# Oryza sativa Os12g0605400 Os12g0605400 protein

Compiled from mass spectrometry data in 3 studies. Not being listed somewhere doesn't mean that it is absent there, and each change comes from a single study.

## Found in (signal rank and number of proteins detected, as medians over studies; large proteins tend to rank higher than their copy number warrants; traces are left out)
* leaf; #1300 of 7700 (2 studies, 1300 to 1400)
* seed; #1400 of 6000 (1 study)
* seedling; #1900 of 4200 (1 study)